# GPI mannosyltransferase 1 (GPI14), Saccharomyces cerevisiae

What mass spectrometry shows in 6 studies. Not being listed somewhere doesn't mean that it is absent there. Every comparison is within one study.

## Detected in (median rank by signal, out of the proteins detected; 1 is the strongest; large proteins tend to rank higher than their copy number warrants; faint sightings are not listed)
cultured cells  no. 2200 of 3300 (3 studies, 2100 to 2600)

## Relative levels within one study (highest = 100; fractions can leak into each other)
fractions of cultured cells: ER membranes, Rtn1 immunoisolation 100, carbonate-washed membranes 19, crude membranes 8, whole 4

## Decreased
Zeocin vs untreated, in wild-type cells, in chromatin fraction of alpha-factor G1-arrested Saccharomyces cerevisiae cells: 1.3× (n=3)
rrp6 deletion vs wild type, both naive, in Saccharomyces cerevisiae BY4741 rrp6 deletion cells vs Saccharomyces cerevisiae BY4741 wild-type cells: 2.1× (n=4)